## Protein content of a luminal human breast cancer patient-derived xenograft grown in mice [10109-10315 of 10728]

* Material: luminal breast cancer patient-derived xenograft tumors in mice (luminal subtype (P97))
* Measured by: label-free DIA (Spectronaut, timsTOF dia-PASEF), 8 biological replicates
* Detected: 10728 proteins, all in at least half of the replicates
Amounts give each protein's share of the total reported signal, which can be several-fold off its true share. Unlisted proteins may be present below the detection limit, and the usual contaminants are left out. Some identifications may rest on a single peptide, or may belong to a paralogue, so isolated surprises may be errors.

* DENND1B, DENN domain-containing protein 1B [Q6P3S1] from Homo sapiens — 0.76 ppm
* TIGD2, Tigger transposable element-derived protein 2 [Q4W5G0] from Homo sapiens — 0.76 ppm, seen in 4 of 8
* Ccz1, Vacuolar fusion protein CCZ1 homolog [Q8C1Y8] from Mus musculus — 0.76 ppm
* SAG, S-arrestin [P10523] from Homo sapiens — 0.76 ppm, seen in 5 of 8
* Mtch2, Mitochondrial carrier homolog 2 [Q791V5] from Mus musculus — 0.76 ppm
* Cnot9, CCR4-NOT transcription complex subunit 9 [Q9JKY0] from Mus musculus — 0.76 ppm
* Tcerg1, Transcription elongation regulator 1 [Q8CGF7] from Mus musculus — 0.76 ppm
* Abhd11, sn-1-specific diacylglycerol lipase ABHD11 [Q8K4F5] from Mus musculus — 0.76 ppm
* Rnaseh2c, Ribonuclease H2 subunit C [Q9CQ18] from Mus musculus — 0.75 ppm
* Map4k4, Mitogen-activated protein kinase kinase kinase kinase 4 [P97820] from Mus musculus — 0.75 ppm
* SREBF2, Sterol regulatory element-binding protein 2 [Q12772] from Homo sapiens — 0.75 ppm, seen in 7 of 8
* CAPN8, Calpain-8 [A6NHC0] from Homo sapiens — 0.75 ppm, seen in 7 of 8
* TMEM97, Sigma intracellular receptor 2 [Q5BJF2] from Homo sapiens — 0.75 ppm, seen in 4 of 8
* Mydgf, Myeloid-derived growth factor [Q9CPT4] from Mus musculus — 0.75 ppm
* C6orf120, UPF0669 protein C6orf120 [Q7Z4R8] from Homo sapiens — 0.75 ppm
* Use1, Vesicle transport protein USE1 [Q9CQ56] from Mus musculus — 0.75 ppm, seen in 7 of 8
* SMIM26, Small integral membrane protein 26 [A0A096LP01] from Homo sapiens — 0.74 ppm
* Aup1, Lipid droplet-regulating VLDL assembly factor AUP1 [P70295] from Mus musculus — 0.74 ppm
* Hexim1, Protein HEXIM1 [Q8R409] from Mus musculus — 0.74 ppm
* PRELID2, PRELI domain-containing protein 2 [Q8N945] from Homo sapiens — 0.74 ppm, seen in 6 of 8
* ZNF679, Zinc finger protein 679 [Q8IYX0] from Homo sapiens — 0.74 ppm, seen in 5 of 8
* Myo9a, Unconventional myosin-IXa [Q8C170] from Mus musculus — 0.74 ppm
* CENPO, Centromere protein O [Q9BU64] from Homo sapiens — 0.74 ppm
* HMMR, Hyaluronan mediated motility receptor [O75330] from Homo sapiens — 0.74 ppm
* ZFP90, Zinc finger protein 90 homolog [Q8TF47] from Homo sapiens — 0.73 ppm, seen in 5 of 8
* MINDY4, Probable ubiquitin carboxyl-terminal hydrolase MINDY-4 [Q4G0A6] from Homo sapiens — 0.73 ppm
* ARHGEF38, Rho guanine nucleotide exchange factor 38 [Q9NXL2] from Homo sapiens — 0.73 ppm, seen in 7 of 8
* PALM, Paralemmin-1 [O75781] from Homo sapiens — 0.73 ppm, seen in 4 of 8
* Dffa, DNA fragmentation factor subunit alpha [O54786] from Mus musculus — 0.72 ppm
* BNIP3, BCL2/adenovirus E1B 19 kDa protein-interacting protein 3 [Q12983] from Homo sapiens — 0.72 ppm, seen in 6 of 8
* CYP1B1, Cytochrome P450 1B1 [Q16678] from Homo sapiens — 0.72 ppm, seen in 5 of 8
* MZT1, Mitotic-spindle organizing protein 1 [Q08AG7] from Homo sapiens — 0.72 ppm, seen in 5 of 8
* SLC43A3, Equilibrative nucleobase transporter 1 [Q8NBI5] from Homo sapiens — 0.71 ppm, seen in 7 of 8
* Mrps27, Small ribosomal subunit protein mS27 [Q8BK72] from Mus musculus — 0.71 ppm, seen in 7 of 8
* MAP3K6, Mitogen-activated protein kinase kinase kinase 6 [O95382] from Homo sapiens — 0.71 ppm, seen in 7 of 8
* ANO6, Anoctamin-6 [Q4KMQ2] from Homo sapiens — 0.71 ppm
* Reep5, Receptor expression-enhancing protein 5 [Q60870] from Mus musculus — 0.71 ppm
* Ctnna3, Catenin alpha-3 [Q65CL1] from Mus musculus — 0.71 ppm
* Lsm14a, Protein LSM14 homolog A [Q8K2F8] from Mus musculus — 0.71 ppm, seen in 5 of 8
* TMCO6, Transmembrane and coiled-coil domain-containing protein 6 [Q96DC7] from Homo sapiens — 0.71 ppm
* SYDE2, Rho GTPase-activating protein SYDE2 [Q5VT97] from Homo sapiens — 0.71 ppm
* RAVER2, Ribonucleoprotein PTB-binding 2 [Q9HCJ3] from Homo sapiens — 0.71 ppm, seen in 7 of 8
* Mvd, Diphosphomevalonate decarboxylase [Q99JF5] from Mus musculus — 0.7 ppm
* CHSY1, Chondroitin sulfate synthase 1 [Q86X52] from Homo sapiens — 0.7 ppm
* Ep400, E1A-binding protein p400 [Q8CHI8] from Mus musculus — 0.7 ppm
* Gmpr, GMP reductase 1 [Q9DCZ1] from Mus musculus — 0.7 ppm, seen in 5 of 8
* Rapgef2, Rap guanine nucleotide exchange factor 2 [Q8CHG7] from Mus musculus — 0.7 ppm
* Thrsp, Thyroid hormone-inducible hepatic protein [Q62264] from Mus musculus — 0.7 ppm, seen in 6 of 8
* ZNF888/ZNF28/ZNF468, Zinc finger protein 888 [P0CJ79] from Homo sapiens — 0.7 ppm
* Lbr, Delta(14)-sterol reductase LBR [Q3U9G9] from Mus musculus — 0.7 ppm
* UBXN8, UBX domain-containing protein 8 [O00124] from Homo sapiens — 0.7 ppm
* CASKIN1, Caskin-1 [Q8WXD9] from Homo sapiens — 0.69 ppm
* FAM76A, Protein FAM76A [Q8TAV0] from Homo sapiens — 0.69 ppm, seen in 7 of 8
* Vta1, Vacuolar protein sorting-associated protein VTA1 homolog [Q9CR26] from Mus musculus — 0.69 ppm
* Kif1b, Kinesin-like protein KIF1B [Q60575] from Mus musculus — 0.69 ppm, seen in 5 of 8
* SLC9A2, Sodium/hydrogen exchanger 2 [Q9UBY0] from Homo sapiens — 0.69 ppm
* Ctc1, CST complex subunit CTC1 [Q5SUQ9] from Mus musculus — 0.69 ppm, seen in 6 of 8
* TUBG2, Tubulin gamma-2 chain [Q9NRH3] from Homo sapiens — 0.69 ppm, seen in 4 of 8
* Cutc, Copper homeostasis protein cutC homolog [Q9D8X1] from Mus musculus — 0.69 ppm
* Ift27, Intraflagellar transport protein 27 homolog [Q9D0P8] from Mus musculus — 0.69 ppm
* Osbpl2, Oxysterol-binding protein-related protein 2 [Q8BX94] from Mus musculus — 0.69 ppm
* Q80WR5, UPF0688 protein C1orf174 homolog from Mus musculus — 0.68 ppm, seen in 7 of 8
* Grsf1, G-rich sequence factor 1 [Q8C5Q4] from Mus musculus — 0.68 ppm, seen in 5 of 8
* WIPI1, WD repeat domain phosphoinositide-interacting protein 1 [Q5MNZ9] from Homo sapiens — 0.68 ppm
* Ccnt1, Cyclin-T1 [Q9QWV9] from Mus musculus — 0.68 ppm
* Skt, Sickle tail protein [A2AQ25] from Mus musculus — 0.68 ppm
* Mtmr9, Myotubularin-related protein 9 [Q9Z2D0] from Mus musculus — 0.68 ppm, seen in 7 of 8
* Plcb2, 1-phosphatidylinositol 4,5-bisphosphate phosphodiesterase beta-2 [A3KGF7] from Mus musculus — 0.68 ppm, seen in 5 of 8
* Wipi1, WD repeat domain phosphoinositide-interacting protein 1 [Q8R3E3] from Mus musculus — 0.67 ppm
* NBEA, Neurobeachin [Q8NFP9] from Homo sapiens — 0.67 ppm, seen in 6 of 8
* Atp6v1h, V-type proton ATPase subunit H [Q8BVE3] from Mus musculus — 0.67 ppm, seen in 4 of 8
* Yju2, Splicing factor YJU2 [Q9D6J3] from Mus musculus — 0.67 ppm
* Ogt, UDP-N-acetylglucosamine--peptide N-acetylglucosaminyltransferase 110 kDa subunit [Q8CGY8] from Mus musculus — 0.67 ppm
* TLR3, Toll-like receptor 3 [O15455] from Homo sapiens — 0.67 ppm
* JMJD8, JmjC domain-containing protein 8 [Q96S16] from Homo sapiens — 0.67 ppm
* Ppp4r3b, Serine/threonine-protein phosphatase 4 regulatory subunit 3B [Q922R5] from Mus musculus — 0.67 ppm
* Xpo4, Exportin-4 [Q9ESJ0] from Mus musculus — 0.67 ppm
* Fbxo7, F-box only protein 7 [Q3U7U3] from Mus musculus — 0.67 ppm
* Nemf, Ribosome quality control complex subunit NEMF [Q8CCP0] from Mus musculus — 0.67 ppm, seen in 7 of 8
* MFSD8, Major facilitator superfamily domain-containing protein 8 [Q8NHS3] from Homo sapiens — 0.67 ppm
* Copg2, Coatomer subunit gamma-2 [Q9QXK3] from Mus musculus — 0.67 ppm
* Eipr1, EARP and GARP complex-interacting protein 1 [Q8K0G5] from Mus musculus — 0.66 ppm
* Sdf2, Stromal cell-derived factor 2 [Q9DCT5] from Mus musculus — 0.66 ppm
* Npr3, Atrial natriuretic peptide receptor 3 [P70180] from Mus musculus — 0.66 ppm
* CTSO, Cathepsin O [P43234] from Homo sapiens — 0.66 ppm
* Pak1, Serine/threonine-protein kinase PAK 1 [O88643] from Mus musculus — 0.66 ppm
* Bltp3b, Bridge-like lipid transfer protein family member 3B [A2RSJ4] from Mus musculus — 0.66 ppm
* Znf326, DBIRD complex subunit ZNF326 [O88291] from Mus musculus — 0.66 ppm
* SULF2, Extracellular sulfatase Sulf-2 [Q8IWU5] from Homo sapiens — 0.66 ppm
* Zcchc3, Zinc finger CCHC domain-containing protein 3 [Q8BPK2] from Mus musculus — 0.66 ppm
* Myl3, Myosin light chain 3 [P09542] from Mus musculus — 0.66 ppm
* Tigar, Fructose-2,6-bisphosphatase TIGAR [Q8BZA9] from Mus musculus — 0.65 ppm, seen in 7 of 8
* CD14, Monocyte differentiation antigen CD14 [P08571] from Homo sapiens — 0.65 ppm, seen in 5 of 8
* Golga5, Golgin subfamily A member 5 [Q9QYE6] from Mus musculus — 0.65 ppm
* ATF6B, Cyclic AMP-dependent transcription factor ATF-6 beta [Q99941] from Homo sapiens — 0.65 ppm, seen in 4 of 8
* Sp1, Transcription factor Sp1 [O89090] from Mus musculus — 0.65 ppm
* Ints1, Integrator complex subunit 1 [Q6P4S8] from Mus musculus — 0.65 ppm
* Atat1, Alpha-tubulin N-acetyltransferase 1 [Q8K341] from Mus musculus — 0.64 ppm, seen in 5 of 8
* Ppil2, RING-type E3 ubiquitin-protein ligase PPIL2 [Q9D787] from Mus musculus — 0.64 ppm
* IVL, Involucrin [P07476] from Homo sapiens — 0.64 ppm
* Crim1, Cysteine-rich motor neuron 1 protein [Q9JLL0] from Mus musculus — 0.64 ppm
* Hspa12a, Heat shock 70 kDa protein 12A [Q8K0U4] from Mus musculus — 0.64 ppm, seen in 7 of 8
* SRSF8, Serine/arginine-rich splicing factor 8 [Q9BRL6] from Homo sapiens — 0.64 ppm
* Cpsf2, Cleavage and polyadenylation specificity factor subunit 2 [O35218] from Mus musculus — 0.64 ppm
* Slc12a2, Solute carrier family 12 member 2 [P55012] from Mus musculus — 0.64 ppm
* CENATAC, Centrosomal AT-AC splicing factor [Q86UT8] from Homo sapiens — 0.64 ppm
* PRKCE, Protein kinase C epsilon type [Q02156] from Homo sapiens — 0.64 ppm, seen in 7 of 8
* MATN4, Matrilin-4 [O95460] from Homo sapiens — 0.64 ppm, seen in 7 of 8
* CEP44, Centrosomal protein of 44 kDa [Q9C0F1] from Homo sapiens — 0.64 ppm
* Sptlc2, Serine palmitoyltransferase 2 [P97363] from Mus musculus — 0.64 ppm
* NFAT5, Nuclear factor of activated T-cells 5 [O94916] from Homo sapiens — 0.64 ppm
* RUBCN, Run domain Beclin-1-interacting and cysteine-rich domain-containing protein [Q92622] from Homo sapiens — 0.64 ppm, seen in 5 of 8
* C6orf136, Uncharacterized protein C6orf136 [Q5SQH8] from Homo sapiens — 0.63 ppm
* Maea, E3 ubiquitin-protein transferase MAEA [Q4VC33] from Mus musculus — 0.63 ppm, seen in 7 of 8
* Cep350, Centrosome-associated protein 350 [E9Q309] from Mus musculus — 0.63 ppm, seen in 5 of 8
* PHKG1, Phosphorylase b kinase gamma catalytic chain, skeletal muscle/heart isoform [Q16816] from Homo sapiens — 0.63 ppm, seen in 4 of 8
* ANKRD11, Ankyrin repeat domain-containing protein 11 [Q6UB99] from Homo sapiens — 0.63 ppm, seen in 7 of 8
* TBX1/TBX10, T-box transcription factor TBX1 [O43435] from Homo sapiens — 0.63 ppm
* Smarce1, SWI/SNF-related matrix-associated actin-dependent regulator of chromatin subfamily E member 1 [O54941] from Mus musculus — 0.63 ppm
* Eif1, Eukaryotic translation initiation factor 1 [P48024] from Mus musculus — 0.62 ppm
* Col6a5, Collagen alpha-5(VI) chain [A6H584] from Mus musculus — 0.62 ppm
* Rnaseh2b, Ribonuclease H2 subunit B [Q80ZV0] from Mus musculus — 0.62 ppm, seen in 7 of 8
* Acan, Aggrecan core protein [Q61282] from Mus musculus — 0.62 ppm
* Tax1bp1, Tax1-binding protein 1 homolog [Q3UKC1] from Mus musculus — 0.62 ppm, seen in 7 of 8
* PANX1, Pannexin-1 [Q96RD7] from Homo sapiens — 0.62 ppm, seen in 7 of 8
* Dcp1a, mRNA-decapping enzyme 1A [Q91YD3] from Mus musculus — 0.62 ppm
* Pa2g4, Proliferation-associated protein 2G4 [P50580] from Mus musculus — 0.62 ppm
* CYP2S1, Cytochrome P450 2S1 [Q96SQ9] from Homo sapiens — 0.61 ppm, seen in 6 of 8
* Gatad2b, Transcriptional repressor p66-beta [Q8VHR5] from Mus musculus — 0.61 ppm
* Inip, SOSS complex subunit C [Q3TXT3] from Mus musculus — 0.61 ppm
* Clip2, CAP-Gly domain-containing linker protein 2 [Q9Z0H8] from Mus musculus — 0.61 ppm
* Riox2, Ribosomal oxygenase 2 [Q8CD15] from Mus musculus — 0.6 ppm
* Znf532, Zinc finger protein 532 [Q6NXK2] from Mus musculus — 0.6 ppm, seen in 6 of 8
* ZNF865, Zinc finger protein 865 [P0CJ78] from Homo sapiens — 0.6 ppm, seen in 7 of 8
* Cic, Protein capicua homolog [Q924A2] from Mus musculus — 0.6 ppm, seen in 6 of 8
* ZNF280C, Zinc finger protein 280C [Q8ND82] from Homo sapiens — 0.6 ppm
* MRM2, rRNA methyltransferase 2, mitochondrial [Q9UI43] from Homo sapiens — 0.6 ppm
* Mecr, Enoyl-[acyl-carrier-protein] reductase, mitochondrial [Q9DCS3] from Mus musculus — 0.6 ppm
* BCL2L12, Bcl-2-like protein 12 [Q9HB09] from Homo sapiens — 0.6 ppm
* TRMT2B, tRNA (uracil-5-)-methyltransferase homolog B [Q96GJ1] from Homo sapiens — 0.6 ppm
* MYH16, Putative uncharacterized protein MYH16 [Q9H6N6] from Homo sapiens — 0.6 ppm, seen in 5 of 8
* Rrn3, RNA polymerase I-specific transcription initiation factor RRN3 [B2RS91] from Mus musculus — 0.6 ppm
* POP5, Ribonuclease P/MRP protein subunit POP5 [Q969H6] from Homo sapiens — 0.6 ppm
* Fahd2a, Oxaloacetate tautomerase Fahd2a, mitochondrial [Q3TC72] from Mus musculus — 0.6 ppm, seen in 7 of 8
* GPC1, Glypican-1 [P35052] from Homo sapiens — 0.6 ppm, seen in 4 of 8
* ZBTB9, Zinc finger and BTB domain-containing protein 9 [Q96C00] from Homo sapiens — 0.59 ppm
* KRTCAP3, Keratinocyte-associated protein 3 [Q53RY4] from Homo sapiens — 0.59 ppm
* Dhx32, Putative pre-mRNA-splicing factor ATP-dependent RNA helicase DHX32 [Q8BZS9] from Mus musculus — 0.59 ppm
* NIN, Ninein [Q8N4C6] from Homo sapiens — 0.59 ppm, seen in 7 of 8
* Ddx20, Probable ATP-dependent RNA helicase DDX20 [Q9JJY4] from Mus musculus — 0.59 ppm
* SLC2A13, Proton myo-inositol cotransporter [Q96QE2] from Homo sapiens — 0.59 ppm, seen in 7 of 8
* FZD6, Frizzled-6 [O60353] from Homo sapiens — 0.59 ppm
* Preb, Guanine nucleotide-exchange factor SEC12 [Q9WUQ2] from Mus musculus — 0.58 ppm, seen in 5 of 8
* KLHL42, Kelch-like protein 42 [Q9P2K6] from Homo sapiens — 0.58 ppm
* Wdr7, WD repeat-containing protein 7 [Q920I9] from Mus musculus — 0.58 ppm, seen in 7 of 8
* Tcea1, Transcription elongation factor A protein 1 [P10711] from Mus musculus — 0.58 ppm
* Coq8a, Atypical kinase COQ8A, mitochondrial [Q60936] from Mus musculus — 0.57 ppm
* Mocs1, Molybdenum cofactor biosynthesis protein 1 [Q5RKZ7] from Mus musculus — 0.57 ppm
* MON1A, Vacuolar fusion protein MON1 homolog A [Q86VX9] from Homo sapiens — 0.57 ppm
* SNRNP35, U11/U12 small nuclear ribonucleoprotein 35 kDa protein [Q16560] from Homo sapiens — 0.57 ppm
* PGBD2, PiggyBac transposable element-derived protein 2 [Q6P3X8] from Homo sapiens — 0.57 ppm, seen in 6 of 8
* Rassf6, Ras association domain-containing protein 6 [Q80UQ2] from Mus musculus — 0.57 ppm
* F11, Coagulation factor XI [P03951] from Homo sapiens — 0.57 ppm, seen in 6 of 8
* Cpox, Oxygen-dependent coproporphyrinogen-III oxidase, mitochondrial [P36552] from Mus musculus — 0.57 ppm
* Vps33a, Vacuolar protein sorting-associated protein 33A [Q9D2N9] from Mus musculus — 0.57 ppm
* Sike1, Suppressor of IKBKE 1 [Q9CPR7] from Mus musculus — 0.56 ppm
* ATP9B, Probable phospholipid-transporting ATPase IIB [O43861] from Homo sapiens — 0.56 ppm, seen in 6 of 8
* Usp3, Ubiquitin carboxyl-terminal hydrolase 3 [Q91W36] from Mus musculus — 0.56 ppm, seen in 4 of 8
* Pold3, DNA polymerase delta subunit 3 [Q9EQ28] from Mus musculus — 0.56 ppm, seen in 7 of 8
* Ascc3, Activating signal cointegrator 1 complex subunit 3 [E9PZJ8] from Mus musculus — 0.56 ppm
* RAB11FIP2, Rab11 family-interacting protein 2 [Q7L804] from Homo sapiens — 0.56 ppm, seen in 6 of 8
* Phyhd1, Phytanoyl-CoA dioxygenase domain-containing protein 1 [Q9DB26] from Mus musculus — 0.56 ppm, seen in 7 of 8
* Hat1, Histone acetyltransferase type B catalytic subunit [Q8BY71] from Mus musculus — 0.56 ppm
* Acsl4, Long-chain-fatty-acid--CoA ligase 4 [Q9QUJ7] from Mus musculus — 0.55 ppm
* Micall1, MICAL-like protein 1 [Q8BGT6] from Mus musculus — 0.55 ppm, seen in 7 of 8
* EP400P1, Putative EP400-like protein [Q6ZTU2] from Homo sapiens — 0.55 ppm
* Nubpl, Iron-sulfur cluster transfer protein NUBPL [Q9CWD8] from Mus musculus — 0.55 ppm
* Adgrf5, Adhesion G protein-coupled receptor F5 [G5E8Q8] from Mus musculus — 0.55 ppm
* Dnaja4, DnaJ homolog subfamily A member 4 [Q9JMC3] from Mus musculus — 0.55 ppm, seen in 6 of 8
* Sntb1, Beta-1-syntrophin [Q99L88] from Mus musculus — 0.55 ppm, seen in 5 of 8
* MTHFSD, Methenyltetrahydrofolate synthase domain-containing protein [Q2M296] from Homo sapiens — 0.55 ppm, seen in 7 of 8
* LECT2, Leukocyte cell-derived chemotaxin-2 [O14960] from Homo sapiens — 0.55 ppm
* Evi2a, Protein EVI2A [P20934] from Mus musculus — 0.55 ppm
* DHFR2, Dihydrofolate reductase 2, mitochondrial [Q86XF0] from Homo sapiens — 0.55 ppm, seen in 6 of 8
* Prkca, Protein kinase C alpha type [P20444] from Mus musculus — 0.55 ppm
* Zbed3, Zinc finger BED domain-containing protein 3 [Q9D0L1] from Mus musculus — 0.54 ppm, seen in 7 of 8
* MYBL2, Myb-related protein B [P10244] from Homo sapiens — 0.54 ppm, seen in 7 of 8
* Trim16, Tripartite motif-containing protein 16 [Q99PP9] from Mus musculus — 0.54 ppm, seen in 7 of 8
* Zmynd10, Zinc finger MYND domain-containing protein 10 [Q99ML0] from Mus musculus — 0.53 ppm, seen in 5 of 8
* Cops7b, COP9 signalosome complex subunit 7b [Q8BV13] from Mus musculus — 0.53 ppm, seen in 7 of 8
* KLF16, Krueppel-like factor 16 [Q9BXK1] from Homo sapiens — 0.53 ppm, seen in 7 of 8
* ALKBH1, Nucleic acid dioxygenase ALKBH1 [Q13686] from Homo sapiens — 0.53 ppm
* ST3GAL4, CMP-N-acetylneuraminate-beta-galactosamide-alpha-2,3-sialyltransferase 4 [Q11206] from Homo sapiens — 0.53 ppm
* Trmt10a, tRNA methyltransferase 10 homolog A [Q8C1Z8] from Mus musculus — 0.53 ppm, seen in 7 of 8
* SNX19, Sorting nexin-19 [Q92543] from Homo sapiens — 0.53 ppm
* Wdr75, WD repeat-containing protein 75 [Q3U821] from Mus musculus — 0.53 ppm, seen in 7 of 8
* Afap1, Actin filament-associated protein 1 [Q80YS6] from Mus musculus — 0.53 ppm
* Itgb5, Integrin beta-5 [O70309] from Mus musculus — 0.53 ppm, seen in 5 of 8
* RASSF4, Ras association domain-containing protein 4 [Q9H2L5] from Homo sapiens — 0.53 ppm, seen in 4 of 8
* Entpd1, Ectonucleoside triphosphate diphosphohydrolase 1 [P55772] from Mus musculus — 0.53 ppm
* CDCA7, Cell division cycle-associated protein 7 [Q9BWT1] from Homo sapiens — 0.52 ppm, seen in 7 of 8
* Scn11a, Sodium channel protein type 11 subunit alpha [Q9R053] from Mus musculus — 0.52 ppm, seen in 6 of 8
* Gopc, Golgi-associated PDZ and coiled-coil motif-containing protein [Q8BH60] from Mus musculus — 0.52 ppm
* DTX2, Probable E3 ubiquitin-protein ligase DTX2 [Q86UW9] from Homo sapiens — 0.52 ppm
* Ddx59, Probable ATP-dependent RNA helicase DDX59 [Q9DBN9] from Mus musculus — 0.52 ppm
* SYNPO, Synaptopodin [Q8N3V7] from Homo sapiens — 0.52 ppm
* Prrc2b, Protein PRRC2B [Q7TPM1] from Mus musculus — 0.51 ppm